Title: CG7946, isoform A (CG7946), Drosophila melanogaster [Q9VAA9]

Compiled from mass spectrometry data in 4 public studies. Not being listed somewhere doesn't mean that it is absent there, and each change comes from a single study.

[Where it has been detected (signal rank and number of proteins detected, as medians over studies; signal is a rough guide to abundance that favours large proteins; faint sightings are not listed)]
S2R+ cells: rank 1800 of 4200 (1 study)
whole body: rank 1900 of 3100 (1 study)

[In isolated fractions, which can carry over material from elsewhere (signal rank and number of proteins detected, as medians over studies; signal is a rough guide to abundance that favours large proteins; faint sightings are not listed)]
embryo, nucleus: rank 310 of 3600 (1 study)

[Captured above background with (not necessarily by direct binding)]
NeutrAvidin pull-downs of biotinylated proteins from fat body of Drosophila melanogaster larvae 6 h after wing imaginal disc ablation; cytosolic V5-TurboID vs lacZ without TurboID: quantified only in cytosolic V5-TurboID (n=3)